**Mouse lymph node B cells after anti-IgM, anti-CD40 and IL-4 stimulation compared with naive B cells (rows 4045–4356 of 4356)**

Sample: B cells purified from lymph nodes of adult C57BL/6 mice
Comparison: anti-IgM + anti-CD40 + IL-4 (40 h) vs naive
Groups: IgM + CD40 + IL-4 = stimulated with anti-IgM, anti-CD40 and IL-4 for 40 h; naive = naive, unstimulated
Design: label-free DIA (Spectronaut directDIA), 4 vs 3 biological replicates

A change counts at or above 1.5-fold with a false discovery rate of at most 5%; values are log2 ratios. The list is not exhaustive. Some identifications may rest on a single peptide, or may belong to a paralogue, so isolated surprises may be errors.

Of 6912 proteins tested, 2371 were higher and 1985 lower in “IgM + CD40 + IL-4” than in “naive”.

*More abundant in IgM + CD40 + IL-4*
Inpp5b (Type II inositol 1,4,5-trisphosphate 5-phosphatase): +0.7, 4/4 agree, q=0.002
Hspbap1 (HSPB1-associated protein 1): +0.7, 4/4 agree, q=0.0006
Dars2 (Aspartate--tRNA ligase, mitochondrial): +0.7, 4/4 agree, q=4e-05
Phc2 (Polyhomeotic-like protein 2): +0.7, 4/4 agree, q=8e-05
Aatf (Protein AATF): +0.7, 4/4 agree, q=0.0002
Fbxo38 (F-box only protein 38): +0.7, 4/4 agree, q=7e-05
Kri1 (Protein KRI1 homolog): +0.7, 4/4 agree, q=0.0001
Fntb (Protein farnesyltransferase subunit beta): +0.7, 4/4 agree, q=0.003
Nek1 (Serine/threonine-protein kinase Nek1): +0.7, 4/4 agree, q=0.04
Clns1a (Methylosome subunit pICln): +0.7, 4/4 agree, q=2e-05
Stoml2 (Stomatin-like protein 2, mitochondrial): +0.7, 4/4 agree, q=1e-05
Ubr2 (E3 ubiquitin-protein ligase UBR2): +0.7, 4/4 agree, q=4e-06
Msi1 (RNA-binding protein Musashi homolog 1): +0.7, 4/4 agree, q=0.04
Cradd (Death domain-containing protein CRADD): +0.7, 4/4 agree, q=0.02
Cox20 (Cytochrome c oxidase assembly protein COX20, mitochondrial): +0.7, 4/4 agree, q=0.008
Tuba1c (Tubulin alpha-1C chain): +0.7, 4/4 agree, q=0.0005
Ift22 (Intraflagellar transport protein 22 homolog): +0.7, 4/4 agree, q=0.0002
Mrpl55 (Large ribosomal subunit protein mL55): +0.7, 4/4 agree, q=0.0001
Vcp (Transitional endoplasmic reticulum ATPase): +0.7, 4/4 agree, q=9e-07
Nup37 (Nucleoporin Nup37): +0.7, 4/4 agree, q=9e-06
Upf1 (Regulator of nonsense transcripts 1): +0.7, 4/4 agree, q=0.0001
Cand2 (Cullin-associated NEDD8-dissociated protein 2): +0.7, 4/4 agree, q=0.0001
Hspa4 (Heat shock 70 kDa protein 4): +0.7, 4/4 agree, q=3e-05
Mbtd1 (MBT domain-containing protein 1): +0.7, 4/4 agree, q=0.03
Triobp (TRIO and F-actin-binding protein): +0.7, 4/4 agree, q=0.0004
Emc8 (ER membrane protein complex subunit 8): +0.7, 4/4 agree, q=0.0001
Cryz (Quinone oxidoreductase): +0.7, 4/4 agree, q=0.001
Cracdl (E9Q3Capping protein inhibiting regulator of actin like): +0.7, 4/4 agree, q=0.01
Timm23 (Mitochondrial import inner membrane translocase subunit Tim23): +0.7, 4/4 agree, q=0.0006
Ubfd1 (Ubiquitin domain-containing protein UBFD1): +0.7, 4/4 agree, q=0.0003
Hprt1 (Hypoxanthine-guanine phosphoribosyltransferase): +0.7, 4/4 agree, q=3e-05
Psma5 (Proteasome subunit alpha type-5): +0.7, 4/4 agree, q=2e-05
Kpna4 (Importin subunit alpha-3): +0.7, 4/4 agree, q=3e-05
Ptges3 (Prostaglandin E synthase 3): +0.7, 4/4 agree, q=3e-06
Fbrs (Probable fibrosin-1): +0.7, 4/4 agree, q=0.004
Dstn (Destrin): +0.7, 4/4 agree, q=2e-05
Pelp1 (Proline-, glutamic acid- and leucine-rich protein 1): +0.7, 4/4 agree, q=2e-05
Coro2a (Coronin-2A): +0.7, 4/4 agree, q=2e-05
Tbcd (Tubulin-specific chaperone D): +0.7, 4/4 agree, q=5e-06
Csnk2a2 (Casein kinase II subunit alpha'): +0.7, 4/4 agree, q=0.0001
Zc3h11a (Zinc finger CCCH domain-containing protein 11A): +0.7, 4/4 agree, q=1e-05
Gtf2h1 (General transcription factor IIH subunit 1): +0.7, 4/4 agree, q=0.0008
Polr3f (DNA-directed RNA polymerase III subunit RPC6): +0.7, 4/4 agree, q=0.0004
Pus1 (Pseudouridylate synthase 1 homolog): +0.7, 4/4 agree, q=2e-05
Rnaseh2c (Ribonuclease H2 subunit C): +0.7, 4/4 agree, q=0.0004
Senp6 (Sentrin-specific protease 6): +0.7, 4/4 agree, q=0.001
Nubp2 (Cytosolic Fe-S cluster assembly factor NUBP2): +0.7, 4/4 agree, q=8e-06
Nup107 (Nuclear pore complex protein Nup107): +0.7, 4/4 agree, q=0.0002
Alkbh3 (Alpha-ketoglutarate-dependent dioxygenase alkB homolog 3): +0.7, 4/4 agree, q=0.002
Kpna6 (Importin subunit alpha-7): +0.7, 4/4 agree, q=2e-05
Coq5 (2-methoxy-6-polyprenyl-1,4-benzoquinol methylase, mitochondrial): +0.7, 4/4 agree, q=0.0002
Ascc1 (Activating signal cointegrator 1 complex subunit 1): +0.7, 4/4 agree, q=0.0007
Psmd8 (26S proteasome non-ATPase regulatory subunit 8): +0.7, 4/4 agree, q=0.0008
Fkbp3 (Peptidyl-prolyl cis-trans isomerase FKBP3): +0.7, 4/4 agree, q=7e-06
Synj2bp (Synaptojanin-2-binding protein): +0.7, 4/4 agree, q=0.002
Pfdn6 (Prefoldin subunit 6): +0.7, 4/4 agree, q=0.0002
Scaf1 (Splicing factor, arginine/serine-rich 19): +0.7, 4/4 agree, q=0.003
Mef2a (Myocyte-specific enhancer factor 2A): +0.7, 4/4 agree, q=0.0001
Ipo9 (Importin-9): +0.7, 4/4 agree, q=4e-05
Ssr1 (Translocon-associated protein subunit alpha): +0.7, 4/4 agree, q=0.002
Slc22a12 (Solute carrier family 22 member 12): +0.7, 4/4 agree, q=0.02
Nup35 (Nucleoporin NUP35): +0.7, 4/4 agree, q=4e-05
Mcm3ap (Germinal-center associated nuclear protein): +0.7, 4/4 agree, q=2e-05
Dcaf8 (DDB1- and CUL4-associated factor 8): +0.7, 4/4 agree, q=2e-05
Hint1 (Adenosine 5'-monophosphoramidase HINT1): +0.7, 4/4 agree, q=0.002
Ripk1 (Receptor-interacting serine/threonine-protein kinase 1): +0.7, 4/4 agree, q=0.0002
Surf2 (Surfeit locus protein 2): +0.7, 4/4 agree, q=0.001
Mia2 (Melanoma inhibitory activity protein 2): +0.7, 4/4 agree, q=0.005
Psmd1 (26S proteasome non-ATPase regulatory subunit 1): +0.7, 4/4 agree, q=7e-06
Erh (Enhancer of rudimentary homolog): +0.7, 4/4 agree, q=0.0005
Stt3a (Dolichyl-diphosphooligosaccharide--protein glycosyltransferase subunit STT3A): +0.7, 4/4 agree, q=8e-06
Rpp25l (Ribonuclease P protein subunit p25-like protein): +0.7, 4/4 agree, q=0.01
Gpn3 (GPN-loop GTPase 3): +0.7, 4/4 agree, q=0.0004
Ccdc124 (Coiled-coil domain-containing protein 124): +0.7, 4/4 agree, q=6e-05
Comtd1 (Catechol O-methyltransferase domain-containing protein 1): +0.7, 4/4 agree, q=0.004
Rnf13 (E3 ubiquitin-protein ligase RNF13): +0.7, 4/4 agree, q=0.02
Pnpt1 (Polyribonucleotide nucleotidyltransferase 1, mitochondrial): +0.7, 4/4 agree, q=3e-05
Ccdc174 (Coiled-coil domain-containing protein 174): +0.7, 4/4 agree, q=0.001
Ube2q2 (Ubiquitin-conjugating enzyme E2 Q2): +0.7, 4/4 agree, q=0.004
Rabl3 (Rab-like protein 3): +0.7, 4/4 agree, q=0.001
Ccnt1 (Cyclin-T1): +0.7, 4/4 agree, q=4e-05
Nup155 (Nuclear pore complex protein Nup155): +0.7, 4/4 agree, q=1e-06
Dcaf1 (DDB1- and CUL4-associated factor 1): +0.7, 4/4 agree, q=0.001
Msh2 (DNA mismatch repair protein Msh2): +0.7, 4/4 agree, q=2e-06
Mad2l1bp (MAD2L1-binding protein): +0.7, 4/4 agree, q=0.0009
Cog3 (Conserved oligomeric Golgi complex subunit 3): +0.7, 4/4 agree, q=3e-05
Ddx31 (ATP-dependent DNA helicase DDX31): +0.7, 4/4 agree, q=8e-06
Satb1 (DNA-binding protein SATB1): +0.7, 4/4 agree, q=0.0001
Bsdc1 (BSD domain-containing protein 1): +0.7, 4/4 agree, q=0.0003
Fam118b (Protein FAM118B): +0.7, 4/4 agree, q=0.0006
Gpn1 (GPN-loop GTPase 1): +0.7, 4/4 agree, q=0.0007
Gramd1a (Protein Aster-A): +0.7, 4/4 agree, q=0.04
Pex14 (Peroxisomal membrane protein PEX14): +0.7, 4/4 agree, q=7e-05
Irf2bp2 (Interferon regulatory factor 2-binding protein 2): +0.7, 4/4 agree, q=0.002
Ubr7 (Putative E3 ubiquitin-protein ligase UBR7): +0.7, 4/4 agree, q=0.001
Psmd6 (26S proteasome non-ATPase regulatory subunit 6): +0.7, 4/4 agree, q=3e-06
Tsen2 (tRNA-splicing endonuclease subunit Sen2): +0.7, 4/4 agree, q=0.004
Usp47 (Ubiquitin carboxyl-terminal hydrolase 47): +0.7, 4/4 agree, q=6e-05
Rbm28 (RNA-binding protein 28): +0.7, 4/4 agree, q=6e-05
Utp18 (U3 small nucleolar RNA-associated protein 18 homolog): +0.7, 4/4 agree, q=1e-05
Nubpl (Iron-sulfur cluster transfer protein NUBPL): +0.7, 4/4 agree, q=0.003
Cyb5r4 (Cytochrome b5 reductase 4): +0.7, 4/4 agree, q=0.005
Wdr18 (WD repeat-containing protein 18): +0.7, 4/4 agree, q=4e-05
Dmac2 (Distal membrane-arm assembly complex protein 2): +0.7, 4/4 agree, q=0.02
Ebna1bp2 (Probable rRNA-processing protein EBP2): +0.7, 4/4 agree, q=5e-05
Eno1 (Alpha-enolase): +0.7, 4/4 agree, q=0.0001
Nom1 (Nucleolar MIF4G domain-containing protein 1): +0.7, 4/4 agree, q=0.0003
Wdr46 (WD repeat-containing protein 46): +0.7, 4/4 agree, q=1e-05
Rpp38 (Ribonuclease P protein subunit p38): +0.7, 4/4 agree, q=0.001
Mmab (Corrinoid adenosyltransferase MMAB): +0.7, 4/4 agree, q=0.0008
Ptcd1 (Pentatricopeptide repeat-containing protein 1, mitochondrial): +0.6, 4/4 agree, q=0.005
Bcl2l11 (Bcl-2-like protein 11): +0.6, 4/4 agree, q=0.01
Dnajb11 (DnaJ homolog subfamily B member 11): +0.6, 4/4 agree, q=0.0001
Trim56 (E3 ubiquitin-protein ligase TRIM56): +0.6, 4/4 agree, q=0.007
Vmp1 (Vacuole membrane protein 1): +0.6, 4/4 agree, q=0.001
Adgre5 (Adhesion G protein-coupled receptor E5): +0.6, 4/4 agree, q=0.002
Trmt61a (tRNA (adenine(58)-N(1))-methyltransferase catalytic subunit TRMT61A): +0.6, 4/4 agree, q=0.0003
Q3U6N9 (UPF0488 protein C8orf33 homolog): +0.6, 4/4 agree, q=0.0002
Atp6v1f (V-type proton ATPase subunit F): +0.6, 4/4 agree, q=0.003
Ppp1r10 (Serine/threonine-protein phosphatase 1 regulatory subunit 10): +0.6, 4/4 agree, q=8e-05
Ubxn1 (UBX domain-containing protein 1): +0.6, 4/4 agree, q=8e-05
Acsf3 (Malonate--CoA ligase ACSF3, mitochondrial): +0.6, 4/4 agree, q=0.001
Zmym4 (Zinc finger MYM-type protein 4): +0.6, 4/4 agree, q=0.004
Hnrnpab (Heterogeneous nuclear ribonucleoprotein A/B): +0.6, 4/4 agree, q=5e-05
Ubqln4 (Ubiquilin-4): +0.6, 4/4 agree, q=0.0008
Cox7a2l (Cytochrome c oxidase subunit 7A2-like, mitochondrial): +0.6, 4/4 agree, q=0.004
Zfand6 (AN1-type zinc finger protein 6): +0.6, 4/4 agree, q=0.03
Cul1 (Cullin-1): +0.6, 4/4 agree, q=1e-05
Zeb1 (Zinc finger E-box-binding homeobox 1): +0.6, 4/4 agree, q=0.02
Ttc4 (Tetratricopeptide repeat protein 4): +0.6, 4/4 agree, q=9e-05
Dhx30 (ATP-dependent RNA helicase DHX30): +0.6, 4/4 agree, q=0.05
Rad23b (UV excision repair protein RAD23 homolog B): +0.6, 4/4 agree, q=3e-06
Patl1 (Protein PAT1 homolog 1): +0.6, 4/4 agree, q=0.0002
Acly (ATP-citrate synthase): +0.6, 4/4 agree, q=4e-05
Tomm20 (Mitochondrial import receptor subunit TOM20 homolog): +0.6, 4/4 agree, q=0.05
Med18 (Mediator of RNA polymerase II transcription subunit 18): +0.6, 4/4 agree, q=0.002
Mvb12a (Multivesicular body subunit 12A): +0.6, 4/4 agree, q=0.002
Erp44 (Endoplasmic reticulum resident protein 44): +0.6, 4/4 agree, q=0.0002
Wnk1 (Serine/threonine-protein kinase WNK1): +0.6, 4/4 agree, q=2e-05
Wac (WW domain-containing adapter protein with coiled-coil): +0.6, 4/4 agree, q=0.0001
Psmc4 (26S proteasome regulatory subunit 6B): +0.6, 4/4 agree, q=2e-05
Timm29 (Mitochondrial import inner membrane translocase subunit Tim29): +0.6, 4/4 agree, q=0.001
Bud13 (BUD13 homolog): +0.6, 4/4 agree, q=0.0002
Lamtor3 (Ragulator complex protein LAMTOR3): +0.6, 4/4 agree, q=0.003
Dimt1 (Dimethyladenosine transferase): +0.6, 4/4 agree, q=6e-05
Klc1 (Kinesin light chain 1): +0.6, 4/4 agree, q=0.004
Acp1 (Low molecular weight phosphotyrosine protein phosphatase): +0.6, 4/4 agree, q=0.0002
Gtf2f2 (General transcription factor IIF subunit 2): +0.6, 4/4 agree, q=6e-05
Pgm1 (Phosphoglucomutase-1): +0.6, 4/4 agree, q=0.001
Lrpprc (Leucine-rich PPR motif-containing protein, mitochondrial): +0.6, 4/4 agree, q=3e-06
Tm9sf4 (Transmembrane 9 superfamily member 4): +0.6, 4/4 agree, q=0.0002
Ttf1 (Transcription termination factor 1): +0.6, 4/4 agree, q=0.01
Atp5f1c (ATP synthase F(1) complex subunit gamma, mitochondrial): +0.6, 4/4 agree, q=3e-06
Mrpl4 (Large ribosomal subunit protein uL4m): +0.6, 4/4 agree, q=6e-05
Serhl (Serine hydrolase-like protein): +0.6, 4/4 agree, q=0.0007
Tfg (Q9PB1 domain-containing protein): +0.6, 4/4 agree, q=6e-05
Helb (DNA helicase B): +0.6, 4/4 agree, q=0.0002
Dhps (Deoxyhypusine synthase): +0.6, 4/4 agree, q=0.02
Tpp2 (Tripeptidyl-peptidase 2): +0.6, 4/4 agree, q=4e-06
Rasa1 (E9RAS p21 protein activator 1): +0.6, 4/4 agree, q=0.0006
Odr4 (Protein odr-4 homolog): +0.6, 4/4 agree, q=0.0006
Bcap29 (B-cell receptor-associated protein 29): +0.6, 4/4 agree, q=6e-05
Mgat2 (Alpha-1,6-mannosyl-glycoprotein 2-beta-N-acetylglucosaminyltransferase): +0.6, 4/4 agree, q=0.0008
Ppif (Peptidyl-prolyl cis-trans isomerase F, mitochondrial): +0.6, 4/4 agree, q=0.0003
Herpud1 (Homocysteine-responsive endoplasmic reticulum-resident ubiquitin-like domain member 1 protein): +0.6, 4/4 agree, q=0.01
Ergic3 (Endoplasmic reticulum-Golgi intermediate compartment protein 3): +0.6, 4/4 agree, q=0.003
Casc3 (Protein CASC3): +0.6, 4/4 agree, q=0.007
Ints12 (Integrator complex subunit 12): +0.6, 4/4 agree, q=0.001
Psmd4 (26S proteasome non-ATPase regulatory subunit 4): +0.6, 4/4 agree, q=1e-05
Diaph2 (Protein diaphanous homolog 2): +0.6, 4/4 agree, q=0.01
Gpsm1 (G-protein-signaling modulator 1): +0.6, 4/4 agree, q=0.003
Naa30 (N-alpha-acetyltransferase 30): +0.6, 4/4 agree, q=0.0002
Rtf2 (Replication termination factor 2): +0.6, 4/4 agree, q=0.005
Ntan1 (Protein N-terminal asparagine amidohydrolase): +0.6, 4/4 agree, q=0.002
Ints11 (Integrator complex subunit 11): +0.6, 4/4 agree, q=0.0001
Vma12 (Vacuolar ATPase assembly protein VMA12): +0.6, 4/4 agree, q=0.002
Pdia3 (Protein disulfide-isomerase A3): +0.6, 4/4 agree, q=2e-05
Top1 (DNA topoisomerase 1): +0.6, 4/4 agree, q=4e-06
Zranb2 (Zinc finger Ran-binding domain-containing protein 2): +0.6, 4/4 agree, q=7e-05
Cbx5 (Chromobox protein homolog 5): +0.6, 4/4 agree, q=4e-06
Rpusd3 (Mitochondrial mRNA pseudouridine synthase Rpusd3): +0.6, 4/4 agree, q=0.02
Mrps23 (Small ribosomal subunit protein mS23): +0.6, 4/4 agree, q=0.002
Man2b1 (Lysosomal alpha-mannosidase): +0.6, 4/4 agree, q=0.0002
Psmd12 (26S proteasome non-ATPase regulatory subunit 12): +0.6, 4/4 agree, q=4e-06
Acot8 (Acyl-coenzyme A thioesterase 8): +0.6, 4/4 agree, q=0.003
Tpr (Nucleoprotein TPR): +0.6, 4/4 agree, q=1e-05
Ywhag (14-3-3 protein gamma): +0.6, 4/4 agree, q=0.0001
Plin3 (Perilipin-3): +0.6, 4/4 agree, q=0.004
Psmc6 (26S proteasome regulatory subunit 10B): +0.6, 4/4 agree, q=5e-06
Eif5 (Eukaryotic translation initiation factor 5): +0.6, 4/4 agree, q=3e-06
Selenbp1 (Methanethiol oxidase): +0.6, 4/4 agree, q=0.01
Gtf2h4 (General transcription factor IIH subunit 4): +0.6, 4/4 agree, q=0.0003
Slmap (Sarcolemmal membrane-associated protein): +0.6, 4/4 agree, q=0.04
Gba1 (Lysosomal acid glucosylceramidase): +0.6, 4/4 agree, q=0.009
Pip5k1c (Phosphatidylinositol 4-phosphate 5-kinase type-1 gamma): +0.6, 4/4 agree, q=0.0002
Nudt2 (Bis(5'-nucleosyl)-tetraphosphatase [asymmetrical]): +0.6, 4/4 agree, q=0.0002
Ccnc (Cyclin-C): +0.6, 4/4 agree, q=0.003
Glmn (Glomulin): +0.6, 4/4 agree, q=0.002
Fam3c (Protein FAM3C): +0.6, 4/4 agree, q=0.0004
Ppp2r5d (Q7Serine/threonine-protein phosphatase 2A 56 kDa regulatory subunit): +0.6, 4/4 agree, q=1e-05

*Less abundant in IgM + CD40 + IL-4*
Tsn (Translin): -0.7, 4/4 agree, q=6e-06
Polr2c (DNA-directed RNA polymerase II subunit RPB3): -0.7, 4/4 agree, q=4e-05
Ppp3cb (Serine/threonine-protein phosphatase 2B catalytic subunit beta isoform): -0.7, 4/4 agree, q=7e-05
Rida (2-iminobutanoate/2-iminopropanoate deaminase): -0.7, 4/4 agree, q=7e-05
Gss (Glutathione synthetase): -0.7, 4/4 agree, q=0.002
Phf8 (Histone lysine demethylase PHF8): -0.7, 4/4 agree, q=2e-05
Akr1a1 (Aldo-keto reductase family 1 member A1): -0.7, 4/4 agree, q=3e-06
Mprip (Myosin phosphatase Rho-interacting protein): -0.7, 4/4 agree, q=0.01
Paxbp1 (PAX3- and PAX7-binding protein 1): -0.7, 4/4 agree, q=0.01
Acadm (Medium-chain specific acyl-CoA dehydrogenase, mitochondrial): -0.7, 4/4 agree, q=2e-06
Acadvl (Very long-chain specific acyl-CoA dehydrogenase, mitochondrial): -0.7, 4/4 agree, q=1e-05
Ywhaz (14-3-3 protein zeta/delta): -0.7, 4/4 agree, q=9e-07
Ubr1 (E3 ubiquitin-protein ligase UBR1): -0.6, 4/4 agree, q=1e-05
Trappc12 (Trafficking protein particle complex subunit 12): -0.6, 4/4 agree, q=0.001
Ctss (Cathepsin S): -0.6, 4/4 agree, q=0.0003
Apmap (Adipocyte plasma membrane-associated protein): -0.6, 4/4 agree, q=0.008
Erlin2 (Erlin-2): -0.6, 4/4 agree, q=1e-05
Pign (GPI ethanolamine phosphate transferase 1): -0.6, 4/4 agree, q=0.04
Rai1 (Retinoic acid-induced protein 1): -0.6, 4/4 agree, q=0.02
Lipa (Lysosomal acid lipase/cholesteryl ester hydrolase): -0.6, 4/4 agree, q=0.004
Clptm1l (Lipid scramblase CLPTM1L): -0.6, 4/4 agree, q=0.002
Rap1gds1 (Rap1 GTPase-GDP dissociation stimulator 1): -0.6, 4/4 agree, q=3e-06
Thyn1 (Thymocyte nuclear protein 1): -0.6, 4/4 agree, q=0.0006
Ifrd1 (Interferon-related developmental regulator 1): -0.6, 4/4 agree, q=0.01
Emd (Emerin): -0.6, 4/4 agree, q=0.007
Gdi2 (Rab GDP dissociation inhibitor beta): -0.6, 4/4 agree, q=0.0002
Crk (Adapter molecule crk): -0.6, 4/4 agree, q=0.001
Snx9 (Sorting nexin-9): -0.6, 4/4 agree, q=1e-05
Bcl2l13 (Bcl-2-like protein 13): -0.6, 4/4 agree, q=0.0001
Lxn (Latexin): -0.6, 4/4 agree, q=0.003
Snrnp27 (U4/U6.U5 small nuclear ribonucleoprotein 27 kDa protein): -0.6, 4/4 agree, q=0.0002
Usp39 (Ubiquitin carboxyl-terminal hydrolase 39): -0.6, 4/4 agree, q=0.0002
Ldah (Lipid droplet-associated hydrolase): -0.6, 4/4 agree, q=0.003
Retreg3 (Reticulophagy regulator 3): -0.6, 4/4 agree, q=0.0002
Smc3 (Structural maintenance of chromosomes protein 3): -0.6, 4/4 agree, q=2e-06
Map3k2 (Mitogen-activated protein kinase kinase kinase 2): -0.6, 4/4 agree, q=0.02
Nudt21 (Cleavage and polyadenylation specificity factor subunit 5): -0.6, 4/4 agree, q=2e-06
Toe1 (Target of EGR1 protein 1): -0.6, 4/4 agree, q=0.0009
Mlec (Malectin): -0.6, 4/4 agree, q=4e-05
Bud23 (18S rRNA (guanine-N(7))-methyltransferase): -0.6, 4/4 agree, q=0.0001
Fam98b (Protein FAM98B): -0.6, 4/4 agree, q=4e-06
Zfyve27 (Protrudin): -0.6, 4/4 agree, q=0.04
Bckdha (2-oxoisovalerate dehydrogenase subunit alpha, mitochondrial): -0.6, 4/4 agree, q=0.01
Nsun6 (tRNA (cytosine(72)-C(5))-methyltransferase NSUN6): -0.6, 4/4 agree, q=0.001
Prp4k (Serine/threonine-protein kinase PRP4 homolog): -0.6, 4/4 agree, q=0.0001
Pds5a (Sister chromatid cohesion protein PDS5 homolog A): -0.6, 4/4 agree, q=2e-05
Stxbp3 (Syntaxin-binding protein 3): -0.6, 4/4 agree, q=5e-05
Ufl1 (E3 UFM1-protein ligase 1): -0.6, 4/4 agree, q=8e-05
Gbp3 (Guanylate-binding protein 3): -0.6, 4/4 agree, q=0.03
Gnpda1 (Glucosamine-6-phosphate deaminase 1): -0.6, 4/4 agree, q=0.0002
Ap1g1 (AP-1 complex subunit gamma-1): -0.6, 4/4 agree, q=4e-05
Ebp (3-beta-hydroxysteroid-Delta(8),Delta(7)-isomerase): -0.6, 4/4 agree, q=0.001
Gpkow (G-patch domain and KOW motifs-containing protein): -0.6, 4/4 agree, q=0.0004
Lsm2 (U6 snRNA-associated Sm-like protein LSm2): -0.6, 4/4 agree, q=2e-05
Atp6v1e1 (V-type proton ATPase subunit E 1): -0.6, 4/4 agree, q=2e-05
Nipbl (Nipped-B-like protein): -0.6, 4/4 agree, q=2e-05
Mpi (Mannose-6-phosphate isomerase): -0.6, 4/4 agree, q=7e-05
Ggact (Gamma-glutamylaminecyclotransferase): -0.6, 4/4 agree, q=0.002
Rab22a (Ras-related protein Rab-22A): -0.6, 4/4 agree, q=0.001
Brd1 (Bromodomain-containing protein 1): -0.6, 4/4 agree, q=0.002
Srsf10 (Serine/arginine-rich splicing factor 10): -0.6, 4/4 agree, q=0.0007
Bcar3 (Breast cancer anti-estrogen resistance protein 3 homolog): -0.6, 4/4 agree, q=0.0002
Shprh (E3 ubiquitin-protein ligase SHPRH): -0.6, 4/4 agree, q=0.0008
Spns1 (Protein spinster homolog 1): -0.6, 4/4 agree, q=0.04
Trim26 (Tripartite motif-containing protein 26): -0.6, 4/4 agree, q=0.01
Sgf29 (SAGA-associated factor 29): -0.6, 4/4 agree, q=0.009
Uimc1 (BRCA1-A complex subunit RAP80): -0.6, 4/4 agree, q=0.0007
Mtmr2 (Phosphatidylinositol-3,5-bisphosphate 3-phosphatase MTMR2): -0.6, 4/4 agree, q=0.0009
Dnajc8 (DnaJ homolog subfamily C member 8): -0.6, 4/4 agree, q=5e-06
Arid1a (AT-rich interactive domain-containing protein 1A): -0.6, 4/4 agree, q=3e-05
Prrc1 (Protein PRRC1): -0.6, 4/4 agree, q=3e-05
Mlf2 (Myeloid leukemia factor 2): -0.6, 4/4 agree, q=0.004
Mtmr9 (Myotubularin-related protein 9): -0.6, 4/4 agree, q=0.0005
Trim30a (Tripartite motif-containing protein 30A): -0.6, 4/4 agree, q=0.02
Herc4 (Probable E3 ubiquitin-protein ligase HERC4): -0.6, 4/4 agree, q=5e-05
Rbm4b (RNA-binding protein 4B): -0.6, 4/4 agree, q=0.05
Dpp8 (Dipeptidyl peptidase 8): -0.6, 4/4 agree, q=0.005
Pdcd6 (Programmed cell death protein 6): -0.6, 4/4 agree, q=4e-05
Cstf2t (Cleavage stimulation factor subunit 2 tau variant): -0.6, 4/4 agree, q=0.01
Vcl (Vinculin): -0.6, 4/4 agree, q=0.0002
Pin4 (Peptidyl-prolyl cis-trans isomerase NIMA-interacting 4): -0.6, 4/4 agree, q=5e-05
Pdlim5 (PDZ and LIM domain protein 5): -0.6, 4/4 agree, q=2e-05
Sash3 (SAM and SH3 domain-containing protein 3): -0.6, 4/4 agree, q=6e-05
Cd72 (B-cell differentiation antigen CD72): -0.6, 4/4 agree, q=5e-05
Ubb/Ubc (Polyubiquitin-B): -0.6, 4/4 agree, q=6e-06
Prcc (Q9Papillary Renal Cell carcinoma (Translocation-associated)): -0.6, 4/4 agree, q=0.001
Parp2 (Poly [ADP-ribose] polymerase 2): -0.6, 4/4 agree, q=0.008
Septin6 (Septin-6): -0.6, 4/4 agree, q=4e-05
Actr5 (Actin-related protein 5): -0.6, 4/4 agree, q=8e-05
Fam76b (Protein FAM76B): -0.6, 4/4 agree, q=0.0006
Pgm3 (Phosphoacetylglucosamine mutase): -0.6, 4/4 agree, q=2e-05
Cggbp1 (CGG triplet repeat-binding protein 1): -0.6, 4/4 agree, q=8e-05
Diablo (Diablo IAP-binding mitochondrial protein): -0.6, 4/4 agree, q=0.0001
Pdlim2 (PDZ and LIM domain protein 2): -0.6, 4/4 agree, q=0.0003
Arf6 (ADP-ribosylation factor 6): -0.6, 4/4 agree, q=5e-05
Rcbtb1 (RCC1 and BTB domain-containing protein 1): -0.6, 4/4 agree, q=0.02
Ube2g2 (Ubiquitin-conjugating enzyme E2 G2): -0.6, 4/4 agree, q=0.03
Ubp1 (Upstream-binding protein 1): -0.6, 4/4 agree, q=0.0003
Trnau1ap (tRNA selenocysteine 1-associated protein 1): -0.6, 4/4 agree, q=0.008
Pag1 (Phosphoprotein associated with glycosphingolipid-enriched microdomains 1): -0.6, 4/4 agree, q=0.0004
Cstb (Cystatin-B): -0.6, 4/4 agree, q=0.0002
Gorasp2 (Golgi reassembly-stacking protein 2): -0.6, 4/4 agree, q=5e-06
Dyrk1a (Dual specificity tyrosine-phosphorylation-regulated kinase 1A): -0.6, 4/4 agree, q=0.0007
Uqcrh (Cytochrome b-c1 complex subunit 6, mitochondrial): -0.6, 4/4 agree, q=0.0003
Dpp9 (Dipeptidyl peptidase 9): -0.6, 4/4 agree, q=8e-05
Cep76 (Centrosomal protein of 76 kDa): -0.6, 4/4 agree, q=0.05
Aco2 (Aconitate hydratase, mitochondrial): -0.6, 4/4 agree, q=7e-05
Tpm3 (Tropomyosin alpha-3 chain): -0.6, 4/4 agree, q=0.0007
Ap3d1 (AP-3 complex subunit delta-1): -0.6, 4/4 agree, q=6e-05
Leng1 (Leukocyte receptor cluster member 1 homolog): -0.6, 4/4 agree, q=0.02
Nek7 (Serine/threonine-protein kinase Nek7): -0.6, 4/4 agree, q=0.0002
Slk (STE20-like serine/threonine-protein kinase): -0.6, 4/4 agree, q=0.0002